**Protein abundance in Synechocystis sp. PCC 6803 carrying dCas9 alone, grown at 5% CO2 without oxygen (1 to 251 of 1509)**

Synechocystis sp. PCC 6803 is a model unicellular cyanobacterium. These cultures carry an inducible, catalytically dead Cas9 (dCas9) with no guide RNA, so they serve as the control for CRISPR interference experiments. The system was induced with anhydrotetracycline, and the cells were grown in photobioreactors under strong continuous light with a gas feed of 5% CO2 in nitrogen.

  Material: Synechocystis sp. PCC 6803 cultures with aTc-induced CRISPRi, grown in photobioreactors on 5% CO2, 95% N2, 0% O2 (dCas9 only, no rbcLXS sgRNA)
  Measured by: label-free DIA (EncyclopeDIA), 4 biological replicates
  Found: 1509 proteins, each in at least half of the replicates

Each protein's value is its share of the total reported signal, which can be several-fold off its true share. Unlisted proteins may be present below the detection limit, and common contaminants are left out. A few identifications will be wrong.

| Gene | Accession | Description | Abundance (%) |
| --- | --- | --- | --- |
| cpcA | Q54715 | C-phycocyanin alpha subunit | 6.4 |
| apcA | Q01951 | Allophycocyanin alpha chain | 6.3 |
| cbbL | P54205 | Ribulose bisphosphate carboxylase large chain | 4.4 |
| glnA | P77961 | Glutamine synthetase | 3 |
| apcB | Q01952 | Allophycocyanin beta chain | 2.8 |
| cpcB | Q54714 | C-phycocyanin beta subunit | 2.7 |
| cpcG | P73093 | Phycobilisome rod-core linker polypeptide CpcG | 2.5 |
| tuf | P74227 | Elongation factor Tu | 1.6 |
| groEL1 | Q05972 | Chaperonin GroEL 1 | 1.6 |
| cpcC2 | P73204 | Phycobilisome 32.1 kDa linker polypeptide, phycocyanin-associated, rod 2 | 1.5 |
| gap2 | P80505 | Glyceraldehyde-3-phosphate dehydrogenase 2 | 1.4 |
| slr2094 | P73922 | D-fructose 1,6-bisphosphatase class 2/sedoheptulose 1,7-bisphosphatase | 1.3 |
| cpcC1 | P73203 | Phycobilisome 32.1 kDa linker polypeptide, phycocyanin-associated, rod 1 | 1.3 |
| hup | P73418 | DNA-binding protein HU | 1.2 |
| psbU | Q55332 | Photosystem II extrinsic protein U | 1.1 |
| tktA | P73282 | Transketolase | 0.97 |
| petH | Q55318 | Ferredoxin--NADP reductase | 0.94 |
| rplL | P23349 | Large ribosomal subunit protein bL12 | 0.93 |
| cbbS | P54206 | Ribulose bisphosphate carboxylase small subunit | 0.89 |
| petE | P21697 | Plastocyanin | 0.86 |
| cpcD | P73202 | Phycobilisome 8.9 kDa linker polypeptide, phycocyanin-associated, rod | 0.8 |
| guaB | P73853 | IMP dehydrogenase subunit | 0.79 |
| groES | Q05971 | Co-chaperonin GroES | 0.78 |
| sll1559 | P74281 | Soluble hydrogenase 42 kD subunit | 0.73 |
| groEL2 | P22034 | Chaperonin GroEL 2 | 0.71 |
| dnaK2 | P22358 | Chaperone protein DnaK2 | 0.69 |
| slr1198 | P73348 | Rehydrin | 0.68 |
| psaE | P12975 | Photosystem I reaction center subunit IV | 0.62 |
| ppa | P80507 | Inorganic pyrophosphatase | 0.61 |
| rpsE | P73304 | Small ribosomal subunit protein uS5 | 0.61 |
| sll0359 | P74426 | Sll0359 protein | 0.6 |
| dctP | P73589 | C4-dicarboxylase binding protein | 0.55 |
| rplE | P73308 | Large ribosomal subunit protein uL5 | 0.52 |
| rplA | P36236 | Large ribosomal subunit protein uL1 | 0.45 |
| gnd | P52208 | 6-phosphogluconate dehydrogenase, decarboxylating | 0.45 |
| apcE | Q55544 | Phycobiliprotein ApcE | 0.44 |
| apcC | Q01950 | Phycobilisome 7.8 kDa linker polypeptide, allophycocyanin-associated, core | 0.44 |
| rpsG | P74229 | Small ribosomal subunit protein uS7 | 0.43 |
| rpsR | P48946 | Small ribosomal subunit protein bS18 | 0.43 |
| atpD | P26527 | ATP synthase subunit beta | 0.42 |
| ilvC | P29107 | Ketol-acid reductoisomerase (NADP(+)) | 0.42 |
| eno | P77972 | Enolase | 0.42 |
| apcD | P72870 | Allophycocyanin subunit alpha-B | 0.42 |
| hemE | P54224 | Uroporphyrinogen decarboxylase | 0.41 |
| slr1852 | P73603 | Slr1852 protein | 0.4 |
| rpsJ | P74226 | Small ribosomal subunit protein uS10 | 0.39 |
| pnp | P72659 | Polyribonucleotide nucleotidyltransferase | 0.39 |
| amiC | P74390 | Negative aliphatic amidase regulator | 0.37 |
| psaA | P29254 | Photosystem I P700 chlorophyll a apoprotein A1 | 0.37 |
| gshB | P73493 | Glutathione synthetase | 0.36 |
| psbO | P10549 | Photosystem II extrinsic protein O | 0.35 |
| lexA | P73722 | Transcription regulator LexA | 0.35 |
| psaB | P29255 | Photosystem I P700 chlorophyll a apoprotein A2 | 0.34 |
| hemL | Q55665 | Glutamate-1-semialdehyde 2,1-aminomutase | 0.33 |
| psaL | P37277 | Photosystem I reaction center subunit XI | 0.33 |
| tig | Q55511 | Trigger factor | 0.32 |
| rplI | P42352 | Large ribosomal subunit protein bL9 | 0.32 |
| slr1847 | P73057 | Nucleoid-associated protein slr1847 | 0.31 |
| sll1130 | P73488 | Sll1130 protein | 0.31 |
| apcF | P74551 | Allophycocyanin subunit beta-18 | 0.31 |
| rplN | P73310 | Large ribosomal subunit protein uL14 | 0.31 |
| rplD | P73319 | Large ribosomal subunit protein uL4 | 0.29 |
| rplB | P73317 | Large ribosomal subunit protein uL2 | 0.29 |
| psbV | Q55013 | Photosystem II extrinsic protein V | 0.29 |
| carB | Q55756 | Carbamoyl phosphate synthase large chain | 0.29 |
| slr1251 | P73789 | Peptidyl-prolyl cis-trans isomerase slr1251 | 0.28 |
| rpsI | P73293 | Small ribosomal subunit protein uS9 | 0.28 |
| frr | P74456 | Ribosome-recycling factor | 0.28 |
| mrgA | P73321 | Protein MrgA | 0.28 |
| rpsM | P73299 | Small ribosomal subunit protein uS13 | 0.27 |
| sat | P74241 | Sulfate adenylyltransferase | 0.27 |
| rpsD | P48939 | Small ribosomal subunit protein uS4 | 0.26 |
| atpA | P27179 | ATP synthase subunit alpha | 0.26 |
| psaC | P32422 | Photosystem I iron-sulfur center | 0.26 |
| ilvE | P54691 | Probable branched-chain-amino-acid aminotransferase | 0.25 |
| gltB | P55037 | Ferredoxin-dependent glutamate synthase 1 | 0.25 |
| sll1873 | P74135 | Sll1873 protein | 0.25 |
| sll1621 | P73728 | Peroxiredoxin sll1621 | 0.25 |
| sir | P72854 | Sulfite reductase [ferredoxin] | 0.25 |
| ccmK1 | P72760 | Carboxysome shell protein CcmK1 | 0.25 |
| rpsP | P74410 | Small ribosomal subunit protein bS16 | 0.25 |
| psaD | P19569 | Photosystem I reaction center subunit II | 0.24 |
| sll0529 | Q55517 | Sll0529 protein | 0.24 |
| gltS | P55038 | Ferredoxin-dependent glutamate synthase 2 | 0.24 |
| ndk | P74494 | Nucleoside diphosphate kinase | 0.24 |
| ilvD | P74689 | Dihydroxy-acid dehydratase | 0.24 |
| rplM | P73294 | Large ribosomal subunit protein uL13 | 0.24 |
| sodB | P77968 | Superoxide dismutase [Fe] | 0.23 |
| slr0821 | P74060 | Putative sulfur carrier protein slr0821 | 0.23 |
| slr1855 | P73606 | Slr1855 protein | 0.23 |
| pgi | P52983 | Glucose-6-phosphate isomerase | 0.22 |
| glgC | P52415 | Glucose-1-phosphate adenylyltransferase | 0.22 |
| purH | P74741 | Bifunctional purine biosynthesis protein PurH | 0.21 |
| ssr2317 | P73166 | Ssr2317 protein | 0.21 |
| rpoC2 | P73334 | DNA-directed RNA polymerase subunit beta' | 0.21 |
| ahcY | P74008 | Adenosylhomocysteinase | 0.21 |
| rpsC | P73314 | Small ribosomal subunit protein uS3 | 0.21 |
| hofG | P73704 | General secretion pathway protein G | 0.21 |
| glnB | Q55247 | Nitrogen regulatory protein P-II | 0.21 |
| dapL | Q55828 | LL-diaminopimelate aminotransferase | 0.21 |
| metK | P72871 | S-adenosylmethionine synthase | 0.2 |
| prc | P73458 | Carboxyl-terminal-processing protease | 0.2 |
| rplF | P73306 | Large ribosomal subunit protein uL6 | 0.2 |
| nirA | Q55366 | Ferredoxin--nitrite reductase | 0.2 |
| grpE | Q59978 | Protein GrpE | 0.2 |
| purC | P73471 | Phosphoribosylaminoimidazole-succinocarboxamide synthase | 0.19 |
| trxA | P52231 | Thioredoxin | 0.19 |
| rpsS | P73316 | Small ribosomal subunit protein uS19 | 0.19 |
| fbaA | Q55664 | Fructose-bisphosphate aldolase class 2 | 0.18 |
| pstS | P73785 | Phosphate-binding protein | 0.18 |
| psbC | P09193 | Photosystem II CP43 reaction center protein | 0.18 |
| icd | P80046 | Isocitrate dehydrogenase [NADP] | 0.18 |
| rplK | P36237 | Large ribosomal subunit protein uL11 | 0.18 |
| rpiA | Q55766 | Ribose-5-phosphate isomerase A | 0.18 |
| sll1762 | P73643 | Sll1762 protein | 0.17 |
| psaF | P29256 | Photosystem I reaction center subunit III | 0.17 |
| rpmC | P73312 | Large ribosomal subunit protein uL29 | 0.17 |
| hpf | P74518 | Ribosome hibernation promotion factor | 0.16 |
| lpdA | P72740 | Dihydrolipoyl dehydrogenase | 0.16 |
| slr0193 | Q55765 | RNA-binding protein | 0.16 |
| hemF | P72848 | Oxygen-dependent coproporphyrinogen-III oxidase | 0.16 |
| tpiA | Q59994 | Triosephosphate isomerase | 0.16 |
| gatB | P74215 | Aspartyl/glutamyl-tRNA(Asn/Gln) amidotransferase subunit B | 0.16 |
| rplO | P73303 | Large ribosomal subunit protein uL15 | 0.15 |
| gap1 | P49433 | Glyceraldehyde-3-phosphate dehydrogenase 1 | 0.15 |
| zwf | P73411 | Glucose-6-phosphate 1-dehydrogenase | 0.15 |
| hemB | P77969 | Delta-aminolevulinic acid dehydratase | 0.15 |
| glgP | P73546 | Alpha-1,4 glucan phosphorylase | 0.15 |
| ccmM | P72758 | Carboxysome assembly protein CcmM | 0.15 |
| P72798 | P72798 |  | 0.14 |
| sll0408 | Q55118 | Putative thylakoid lumen peptidyl-prolyl cis-trans isomerase sll0408 | 0.14 |
| psbB | P05429 | Photosystem II CP47 reaction center protein | 0.14 |
| sll1785 | P73600 | Sll1785 protein | 0.14 |
| pepA | P73971 | Probable cytosol aminopeptidase | 0.14 |
| rpsK | P73298 | Small ribosomal subunit protein uS11 | 0.14 |
| glgB | P52981 | 1,4-alpha-glucan branching enzyme GlgB | 0.14 |
| cynS | Q55367 | Cyanate hydratase | 0.14 |
| rpsO | P72866 | Small ribosomal subunit protein uS15 | 0.14 |
| rpoB | P77965 | DNA-directed RNA polymerase subunit beta | 0.14 |
| nrtA | P73452 | Nitrate/nitrite binding protein NrtA | 0.13 |
| rplR | P73305 | Large ribosomal subunit protein uL18 | 0.13 |
| rplS | P36239 | Large ribosomal subunit protein bL19 | 0.13 |
| sqdB | P73128 | Sulfolipid biosynthesis protein SqdB | 0.13 |
| pheT | P74296 | Phenylalanine--tRNA ligase beta subunit | 0.13 |
| acnB | P74582 | Aconitate hydratase B | 0.12 |
| bfrA | P24602 | Bacterial ferritin | 0.12 |
| thrS | Q55806 | Threonine--tRNA ligase | 0.12 |
| rpe | P74061 | Ribulose-phosphate 3-epimerase | 0.12 |
| slr0075 | Q55791 | Probable ATP-dependent transporter slr0075 | 0.12 |
| slr1854 | P73605 | Slr1854 protein | 0.12 |
| pgk | P74421 | Phosphoglycerate kinase | 0.12 |
| sll0822 | Q55432 | Sll0822 protein | 0.12 |
| adk1 | P73302 | Adenylate kinase 1 | 0.12 |
| sll0912 | P74317 | ABC transporter | 0.12 |
| glgA1 | P74521 | Glycogen synthase 1 | 0.12 |
| rpsH | P73307 | Small ribosomal subunit protein uS8 | 0.11 |
| fusA | P28371 | Elongation factor G 1 | 0.11 |
| valS | Q55522 | Valine--tRNA ligase | 0.11 |
| acpP | P20804 | Acyl carrier protein | 0.11 |
| psbA2 | P16033 | Photosystem II protein D1 2 | 0.11 |
| slr1273 | P74185 | Slr1273 protein | 0.11 |
| sll1306 | P73597 | Sll1306 protein | 0.1 |
| leuB | P73960 | 3-isopropylmalate dehydrogenase | 0.1 |
| sll0788 | Q55943 | Sll0788 protein | 0.1 |
| sll1830 | P73120 | Sll1830 protein | 0.1 |
| ssl3364 | P73654 | Ssl3364 protein | 0.1 |
| glgA2 | P72623 | Probable glycogen synthase 2 | 0.1 |
| gatA | P73558 | Glutamyl-tRNA(Gln) amidotransferase subunit A | 0.1 |
| rplC | P73320 | Large ribosomal subunit protein uL3 | 0.1 |
| futA2 | Q55835 | Iron uptake protein A2 | 0.1 |
| gltX | Q55778 | Glutamate--tRNA ligase | 0.099 |
| bfrB | P73287 | Bacterioferritin BfrB | 0.099 |
| sll0185 | Q55770 | Sll0185 protein | 0.098 |
| petC2 | P26290 | Cytochrome b6-f complex iron-sulfur subunit 2 | 0.098 |
| purB | P74384 | Adenylosuccinate lyase | 0.096 |
| argG | P77973 | Argininosuccinate synthase | 0.093 |
| psbD | P09192 | Photosystem II D2 protein | 0.092 |
| slr0600 | P74746 | Slr0600 protein | 0.091 |
| ccmA | P72864 | Carboxysome formation protein | 0.091 |
| fabF | P73283 | 3-oxoacyl-[acyl-carrier-protein] synthase 2 | 0.091 |
| rplQ | P73296 | Large ribosomal subunit protein bL17 | 0.09 |
| vipp1 | Q55707 | Membrane-associated protein Vipp1 | 0.089 |
| gltD | P72762 | NADH-glutamate synthase small subunit | 0.089 |
| ssl0242 | P74470 | Ssl0242 protein | 0.088 |
| sll0576 | P74729 | HrEpiB | 0.087 |
| slr1908 | P73103 | Slr1908 protein | 0.087 |
| prlC | P74571 | oligopeptidase A | 0.086 |
| asnS | P52276 | Asparagine--tRNA ligase | 0.086 |
| slr1557 | P74588 | Slr1557 protein | 0.086 |
| aroA | Q59975 | 3-phosphoshikimate 1-carboxyvinyltransferase | 0.083 |
| serS | P73201 | Serine--tRNA ligase | 0.082 |
| slr0923 | Q55385 | Probable small ribosomal subunit protein cS23 | 0.082 |
| sll0224 | P72707 | Sll0224 protein | 0.079 |
| sll1784 | P73601 | Sll1784 protein | 0.079 |
| slr0924 | Q55386 | Slr0924 protein | 0.078 |
| slr1140 | P73264 | 3-amino-5-hydroxybenzoic acid synthase | 0.077 |
| argC | P54899 | N-acetyl-gamma-glutamyl-phosphate reductase | 0.076 |
| glyA | P77962 | Serine hydroxymethyltransferase | 0.076 |
| slr0453 | P74690 | Probable phosphoketolase | 0.076 |
| sll0173 | Q55557 | Virginiamycin B lyase | 0.076 |
| katG | P73911 | Catalase-peroxidase | 0.074 |
| rps1A | P73530 | Small ribosomal subunit protein bS1A | 0.074 |
| pepP | P74468 | Xaa-Pro aminopeptidase | 0.074 |
| psbE | P09190 | Cytochrome b559 subunit alpha | 0.073 |
| sll0837 | P73762 | Sll0837 protein | 0.073 |
| amiA | P73736 | N-acetylmuramoyl-L-alanine amidase | 0.073 |
| cphB | P73832 | Cyanophycinase | 0.073 |
| slr1160 | P74233 | Slr1160 protein | 0.072 |
| rpoA | P73297 | DNA-directed RNA polymerase subunit alpha | 0.072 |
| drgA | Q55233 | Protein DrgA | 0.072 |
| sll1663 | P72807 | Sll1663 protein | 0.072 |
| secD | Q55610 | Protein translocase subunit SecD | 0.072 |
| aspC | Q55128 | Aspartate aminotransferase | 0.071 |
| petA | P26287 | Cytochrome f | 0.071 |
| argD | P73133 | Acetylornithine aminotransferase | 0.071 |
| psbQ | P73048 | CyanoQ | 0.07 |
| rpsT | P73336 | Small ribosomal subunit protein bS20 | 0.069 |
| rpoC1 | P74177 | DNA-directed RNA polymerase subunit gamma | 0.069 |
| por | Q59987 | Light-dependent protochlorophyllide reductase | 0.067 |
| fabI | P73016 | Enoyl-[acyl-carrier-protein] reductase [NADH] FabI | 0.067 |
| hemC | P73660 | Porphobilinogen deaminase | 0.066 |
| ccmK2 | P72761 | Carboxysome shell protein CcmK2 | 0.066 |
| slr0537 | Q55480 | Uncharacterized sugar kinase slr0537 | 0.066 |
| chlP | Q55087 | Geranylgeranyl diphosphate reductase | 0.066 |
| degT | P74668 | Pleiotropic regulatory protein | 0.066 |
| argF | Q55497 | Ornithine carbamoyltransferase | 0.065 |
| clpP1 | P54416 | ATP-dependent Clp protease proteolytic subunit 1 | 0.065 |
| hisC | P73807 | Histidinol-phosphate aminotransferase | 0.065 |
| tsf | P74070 | Elongation factor Ts | 0.064 |
| rplW | P73318 | Large ribosomal subunit protein uL23 | 0.063 |
| spkB | P74297 | Serine/threonine-protein kinase B | 0.062 |
| sll0293 | Q55547 | Sll0293 protein | 0.061 |
| aroC | P23353 | Chorismate synthase | 0.061 |
| asd | Q55512 | Aspartate-semialdehyde dehydrogenase | 0.06 |
| efp | Q55119 | Elongation factor P | 0.059 |
| ssl0467 | P73875 | Ssl0467 protein | 0.059 |
| gad | P73043 | Glutamate decarboxylase | 0.059 |
| sll0735 | P74630 | Sll0735 protein | 0.058 |
| psb28 | Q55356 | Photosystem II reaction center Psb28 protein | 0.058 |
| sll0872 | P73565 | Sll0872 protein | 0.057 |
| ileS | P73505 | Isoleucine--tRNA ligase | 0.056 |
| slr0148 | P74447 | Ferredoxin | 0.055 |
| rps1b | P74142 | Small ribosomal subunit protein bS1B | 0.054 |
| infB | P72689 | Translation initiation factor IF-2 | 0.054 |
| rplY | P73289 | Large ribosomal subunit protein bL25 | 0.054 |
| gpmI | P74507 | 2,3-bisphosphoglycerate-independent phosphoglycerate mutase | 0.054 |
| nusG | P36265 | Transcription termination/antitermination protein NusG | 0.053 |
| cysK | P73410 | Cysteine synthase | 0.053 |
| prk | P37101 | Phosphoribulokinase | 0.053 |
| aspS | P73851 | Aspartate--tRNA(Asp/Asn) ligase | 0.053 |
| dnaK1 | Q55154 | Chaperone protein dnaK1 | 0.053 |

The light-harvesting phycobilisome proteins (C-phycocyanin and allophycocyanin subunits) and the large subunit of the native Form I Rubisco head the list. Glutamine synthetase, chaperonins and Calvin–Benson cycle enzymes are also abundant. This is the profile expected of an actively photosynthesizing cyanobacterium.